**Proteasome subunit beta (PSMB2), Equus caballus**

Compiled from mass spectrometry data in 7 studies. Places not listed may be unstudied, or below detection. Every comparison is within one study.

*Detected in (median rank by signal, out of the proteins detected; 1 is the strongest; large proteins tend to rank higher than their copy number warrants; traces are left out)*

right atrium: rank 760 of 3900 (2 studies, 620 to 890)
right ventricle: rank 880 of 4600 (1 study)
left ventricle: rank 800 of 3600 (2 studies, 610 to 990)
myofibroblasts: rank 850 of 3200 (1 study)
left atrium: rank 830 of 3100 (3 studies, 660 to 1700)
deep digital flexor tendon: rank 980 of 3900 (1 study)
common digital extensor tendon: rank 1100 of 3800 (1 study)
articular cartilage: rank 990 of 3000 (1 study)
superficial digital flexor tendon: rank 1400 of 4600 (1 study)
endometrium: rank 1300 of 2000 (1 study)